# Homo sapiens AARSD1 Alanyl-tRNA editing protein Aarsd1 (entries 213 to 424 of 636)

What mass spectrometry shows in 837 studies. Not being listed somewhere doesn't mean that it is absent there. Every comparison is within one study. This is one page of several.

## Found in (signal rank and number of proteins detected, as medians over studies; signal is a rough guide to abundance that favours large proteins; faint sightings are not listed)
* K029A cells; #2500 of 6600 (1 study)
* A549 cells (Homo sapiens with Influenza A virus); #2500 of 7100 (4 studies, 1300 to 3600)
* pancreas; #2400 of 6200 (3 studies, 2200 to 2600)
* KARPAS-45 cells; #1800 of 3400 (1 study)
* NCI-H1975 cells; #2700 of 7900 (1 study)
* brain; #2300 of 5700 (2 studies, 2100 to 2500)
* pancreatic islets; #2200 of 5200 (2 studies, 1900 to 2500)
* heart left ventricle; #2300 of 5500 (3 studies, 1500 to 2900)
* tumor; #2400 of 6200 (1 study)
* LPS141 cells; #2500 of 6600 (1 study)
* 22Rv1 cells; #2400 of 6000 (5 studies, 1400 to 3100)
* skin organoid epidermis; #2600 of 7100 (1 study)
* HCC1937 cells; #2000 of 4100 (1 study)
* H1792 cells; #1700 of 2900 (1 study)
* blood; #1800 of 3400 (1 study)
* liver; #2200 of 5100 (11 studies, middle half 2100 to 2800)
* 1BR3-hTERT cells; #2700 of 7400 (1 study)
* RD cells (Homo sapiens with Enterovirus A71); #1600 of 2600 (1 study)
* coronary artery endothelial cells; #2100 of 4800 (2 studies, 1200 to 3100)
* esophagus; #2400 of 5800 (3 studies, 2300 to 3100)
* BE(2)-C cells; #2300 of 5400 (2 studies, 2100 to 2500)
* left ventricle; #2600 of 6700 (2 studies, 1300 to 3800)
* iPSC-derived podocytes; #1800 of 3400 (1 study)
* bone marrow stromal stem cells; #1900 of 3700 (1 study)
* Caki-1 cells; #1800 of 3400 (1 study)
* iPSC-derived neural cells; #2800 of 8300 (1 study)
* MEG-01 cells; #2700 of 7300 (2 studies, 2000 to 3300)
* A375 cells; #2400 of 6000 (12 studies, middle half 2000 to 2700)
* DAOY cells; #2400 of 5900 (2 studies, 2200 to 2700)
* BLM cells; #2800 of 7700 (1 study)
* KBM-7 cells; #2700 of 7500 (1 study)
* NB4 cells; #2400 of 6000 (1 study)
* SK-BR-3 cells; #2400 of 5600 (1 study)
* perirhinal cortex; #2200 of 4900 (1 study)
* Calu-3 cells (Homo sapiens with Severe acute respiratory syndrome coronavirus 2); #2700 of 7400 (3 studies, 1300 to 3200)
* GAMG cells; #2700 of 7400 (1 study)
* SCC13 cells; #2100 of 4400 (1 study)
* RD cells; #2800 of 7700 (2 studies, 2400 to 3200)
* cerebral cortex; #2400 of 5500 (4 studies, 2100 to 3100)
* Merkel cell carcinoma xenograft tumor (Homo sapiens with Mus musculus); #3300 of 11000 (1 study)
* neuroepithelial stem cells; #1800 of 3200 (1 study)
* P12-ICHIKAWA cells; #1800 of 3300 (1 study)
* MEL202 R625G-DEG cells; #2900 of 7900 (1 study)
* WM239A cells; #2700 of 7200 (1 study)
* LOUCY cells; #1900 of 3600 (1 study)
* ML-2 cells; #2400 of 5800 (1 study)
* NCI-H292 cells; #2500 of 6000 (1 study)
* iPSC-derived midbrain dopaminergic neurons; #2600 of 6800 (2 studies, 2600 to 2700)
* cerebral organoids; #2500 of 6100 (7 studies, 1600 to 2800)
* A-498 cells; #2400 of 5300 (2 studies, 1900 to 2900)
* CD34+ hematopoietic stem/progenitor cells; #2700 of 7000 (1 study)
* exocrine pancreas parenchyma; #1600 of 2500 (1 study)
* skin fibroblasts; #2300 of 5000 (4 studies, 1300 to 3400)
* cancer-associated fibroblasts; #2700 of 6700 (2 studies, 2200 to 3100)
* HBEC3-KT cells; #2200 of 4600 (1 study)
* brain organoids (Homo sapiens with Oropouche virus); #2400 of 5200 (1 study)
* HEK293 Flp-In cells; #3000 of 8400 (1 study)
* cardiac organoids; #2400 of 5200 (2 studies, 1700 to 3000)
* hippocampus; #2100 of 4200 (3 studies, 2000 to 2600)
* heart; #2200 of 4300 (2 studies, 2100 to 2200)
* luminal progenitor cells; #2500 of 5800 (1 study)
* EOL-1 cells; #2500 of 5900 (1 study)
* HEL92.1.7 cells; #2500 of 5800 (1 study)
* CCRF-CEM cells; #2000 of 3600 (1 study)
* A549-ACE2 cells; #2400 of 5400 (2 studies, 2200 to 2600)
* A549-ACE2 cells (Homo sapiens with Severe acute respiratory syndrome coronavirus 2); #2400 of 5400 (2 studies, 2300 to 2500)
* SUP-T1 cells; #1800 of 3100 (1 study)
* SW480 cells; #2800 of 6900 (7 studies, 2000 to 3400)
* ACHN cells; #1900 of 3400 (1 study)
* HEK293 cells; #2800 of 7100 (30 studies, middle half 2200 to 3400)
* MDA-MB-231 cells; #2400 of 5100 (27 studies, middle half 2000 to 2800)
* Huh7 cells (Homo sapiens with Severe acute respiratory syndrome coronavirus 2); #2600 of 5900 (2 studies, 2400 to 2700)
* AMO-1 cells; #2400 of 5300 (1 study)
* liver spheroids; #2600 of 5900 (1 study)
* THP-1 cells; #2600 of 6100 (10 studies, middle half 2300 to 2700)
* mesangial cells; #2800 of 6800 (1 study)
* ChiPS4 cells; #2100 of 3900 (1 study)
* Huh7 cells (Homo sapiens with SARS coronavirus); #2700 of 6500 (1 study)
* cortical organoids; #2300 of 4900 (4 studies, 1100 to 3300)
* OVCAR-3 cells; #3100 of 8700 (2 studies, 1700 to 4600)
* HD-MB03 cells; #2200 of 4300 (2 studies)
* HEK293T cells; #2600 of 5800 (33 studies, middle half 1800 to 3000)
* OCI-AML2 cells; #2600 of 6100 (1 study)
* KM12L4a cells; #2500 of 5600 (1 study)
* substantia nigra; #2400 of 5000 (2 studies, 2100 to 2800)
* LS1034 cells; #3000 of 7900 (1 study)
* melanoma; #2900 of 7300 (3 studies, 1200 to 3800)
* MDA-MB-468 cells; #2500 of 5600 (3 studies, 1600 to 2700)
* kidney tubulointerstitium; #2800 of 6800 (1 study)
* jejunal enteroids; #2800 of 6700 (1 study)
* TT cells; #3100 of 8100 (1 study)
* brain endothelial cells; #3200 of 8500 (1 study)
* diffuse intrinsic pontine glioma cells; #1800 of 2600 (1 study)
* iPSC-derived midbrain progenitor cells; #2800 of 6700 (1 study)
* ERα-CALUX cells; #2400 of 4700 (1 study)
* RPE1 cells; #2400 of 4600 (3 studies, 1700 to 2700)
* OKF6/TERT1 cells; #2200 of 4100 (1 study)
* TEX cells; #2900 of 6800 (1 study)
* skin; #2500 of 5000 (2 studies, 2400 to 2500)
* A549 cells (Homo sapiens with Human adenovirus C serotype 5); #2600 of 5600 (1 study)
* HPB-ALL cells; #2000 of 3200 (1 study)
* colon; #2400 of 4800 (1 study)
* differentiated neurons; #2000 of 3200 (1 study)
* fibroblasts (Homo sapiens with Murine respirovirus); #3000 of 7300 (1 study)
* kidney tubular epithelial cells; #3400 of 9200 (1 study)
* HFFF-TERT fibroblasts (Homo sapiens with Human betaherpesvirus 5); #2900 of 7000 (2 studies, 2700 to 3200)
* brainstem organoids; #1900 of 3000 (1 study)
* Caco-2 cells (Homo sapiens with Severe acute respiratory syndrome coronavirus 2); #2500 of 5100 (4 studies, 2300 to 3100)
* ALL-SIL cells; #2000 of 3300 (1 study)
* OCI-AML3 cells; #2500 of 5100 (2 studies)
* HPAC cells; #2800 of 6100 (1 study)
* lung endothelial cells; #3300 of 8500 (1 study)
* embryoid bodies; #3000 of 7200 (1 study)
* HEK293A cells; #2300 of 4400 (1 study)
* OE33 cells; #2600 of 5500 (1 study)
* cardiac endothelial cells; #3300 of 8400 (1 study)
* Hs 578T cells; #2700 of 5600 (2 studies, 2100 to 3200)
* dermal lymphatic endothelial cells; #2400 of 4600 (1 study)
* stem cell-derived cerebral organoids; #2700 of 5600 (1 study)
* colorectal cancer organoids; #2800 of 6300 (2 studies, 2000 to 3600)
* kidney endothelial cells; #3300 of 8500 (1 study)
* T-REx-293 cells; #3400 of 8900 (1 study)
* kidney; #2400 of 4500 (3 studies, 2200 to 2500)
* Caco-2 cells; #2700 of 5700 (4 studies, 1800 to 3100)
* epidermis; #1800 of 2600 (1 study)
* SiHa cells (Homo sapiens with Human papillomavirus type 16); #2300 of 3900 (1 study)
* MOLT-16 cells; #2100 of 3400 (1 study)
* EA.hy926 cells; #3200 of 7900 (2 studies, 2400 to 4000)
* ME-1 cells; #2700 of 5800 (1 study)
* placenta barrier model; #3000 of 7000 (1 study)
* MM6 cells; #2800 of 5900 (1 study)
* KMS-34 cells; #2500 of 4700 (1 study)
* teratoma; #2100 of 3400 (1 study)
* blood outgrowth endothelial cells; #3300 of 8300 (1 study)
* endothelial colony forming cells; #3300 of 8300 (1 study)
* DLD-1 cells; #2500 of 4600 (7 studies, 1600 to 3700)
* COR-L24 cells; #3400 of 8500 (1 study)
* bone marrow mesenchymal progenitor cells; #2200 of 3500 (1 study)
* PEER cells; #2100 of 3400 (1 study)
* AsPC-1 cells; #2700 of 5300 (2 studies, 2400 to 3000)
* brainstem; #2300 of 4000 (1 study)
* HT-1080 cells; #3000 of 6600 (4 studies, 1600 to 3400)
* NT2-D1 cells; #2600 of 4800 (1 study)
* patient-derived tumoroids; #3000 of 6600 (1 study)
* pelvis; #2700 of 5400 (1 study)
* bronchial epithelial cells (Homo sapiens with Severe acute respiratory syndrome-related coronavirus); #2700 of 5400 (1 study)
* cartilage chondrocytes; #2100 of 3100 (1 study)
* MKL-1 cells (Homo sapiens with Merkel cell polyomavirus); #2300 of 3900 (1 study)
* NCI-H23 cells; #2700 of 5400 (2 studies, 1200 to 4200)
* low-grade serous ovarian cancer cells; #2200 of 3400 (1 study)
* HPNE cells; #2600 of 4900 (1 study)
* Huh7 cells (Homo sapiens with MERS coronavirus); #3100 of 6900 (1 study)
* bladder cancer cell lines; #2600 of 4900 (1 study)
* primary hepatocytes; #2800 of 5400 (2 studies, 2600 to 2900)
* glioblastoma cells; #3500 of 8700 (2 studies, 2500 to 4500)
* MIA PaCa-2 cells; #2900 of 6100 (7 studies, 2400 to 3400)
* bronchial epithelial cells; #2800 of 5500 (1 study)
* fibroblasts; #3100 of 6800 (5 studies, 2800 to 4600)
* tear fluid; #2100 of 3200 (2 studies, 2000 to 2300)
* GSC456 glioblastoma stem cells; #3200 of 7000 (1 study)
* A431 cells; #3400 of 7900 (3 studies, 2200 to 4500)
* Purkinje cells; #2200 of 3400 (1 study)
* mobilized peripheral blood CD34+ cells; #3500 of 8300 (1 study)
* aortic endothelial cells; #3000 of 6100 (2 studies, 2500 to 3400)
* retinal pigment epithelium; #3200 of 7100 (1 study)
* HMC3 cells; #3400 of 8100 (2 studies, 2000 to 4900)
* gastric cancer cell lines; #3300 of 7500 (1 study)
* colon goblet cells; #3200 of 6800 (1 study)
* myoblasts (Homo sapiens with Zika virus); #2200 of 3300 (1 study)
* glioblastoma stem cells; #2200 of 3400 (1 study)
* trophoblast stem cells; #2800 of 5200 (2 studies, 2500 to 3000)
* bronchial epithelial cells (Homo sapiens with Severe acute respiratory syndrome coronavirus 2); #2800 of 5400 (1 study)
* CD4+CCR6+ T cells; #2700 of 5000 (1 study)
* subcutaneous adipose tissue; #2700 of 4800 (2 studies, 2000 to 3400)
* HMy2.C1R cells; #3400 of 7700 (1 study)
* myoblasts; #2200 of 3400 (1 study)
* myocardium; #3000 of 6000 (1 study)
* transplanted colon organoids; #3200 of 6700 (1 study)
* HepG2 cells; #3400 of 7700 (13 studies, middle half 2900 to 4400)
* Flp-In T-REx 293 cells; #3500 of 8300 (1 study)
* HCT-15 cells; #3000 of 5900 (2 studies, 2500 to 3500)
* liver endothelial cells; #3600 of 8400 (1 study)
* limbal epithelial stem cells; #2500 of 4100 (1 study)
* KYSE-270 cells; #3500 of 8300 (1 study)
* peripheral blood mononuclear cells; #3100 of 6300 (3 studies, 2800 to 4600)
* JJN-3 cells; #3600 of 8400 (1 study)
* iPSC-derived macrophages; #3300 of 7200 (2 studies)
* vertebra; #3000 of 5700 (1 study)
* THP-1 cells (Homo sapiens with Semliki Forest virus); #2800 of 4900 (1 study)
* Mono-Mac-6 cells; #3000 of 6000 (1 study)
* NCI-H929 cells; #3600 of 8500 (1 study)
* middle temporal gyrus; #2200 of 3200 (1 study)
* PC-3 cells; #3400 of 7500 (5 studies, 2800 to 4300)
* cerebellum; #2400 of 3700 (1 study)
* mammary epithelial and breast cancer cell lines; #2600 of 4300 (1 study)
* MUTZ-3 cells; #2600 of 4200 (1 study)
* breast; #3200 of 6600 (2 studies, 2500 to 3900)
* low-grade serous ovarian carcinoma cell lines; #2900 of 5500 (1 study)
* H441 cells; #3500 of 7700 (2 studies, 3100 to 3900)
* keratinocytes; #2600 of 4200 (4 studies, 2400 to 2900)
* HMEC-1 cells; #2300 of 3300 (1 study)
* endothelial cells; #2600 of 4300 (1 study)
* LX-2 cells; #3400 of 7300 (2 studies, 3000 to 3800)
* NCI-H2030 cells; #3000 of 5600 (2 studies, 2800 to 3200)
* KURAMOCHI cells; #2900 of 5100 (1 study)
* foreskin fibroblasts; #3400 of 7200 (1 study)
* AC16 cells; #3300 of 6500 (2 studies, 3100 to 3400)
* NCI-H660 cells; #3900 of 9500 (1 study)
* A673 cells; #3100 of 5900 (2 studies, 3000 to 3200)
* MCF-7 cells; #3500 of 7300 (12 studies, middle half 3000 to 3900)
* HK-2 cells (Homo sapiens with Severe acute respiratory syndrome coronavirus 2); #2700 of 4300 (1 study)
* HFFF-TERT fibroblasts (Homo sapiens with Vaccinia virus); #3400 of 6900 (2 studies, 2600 to 4200)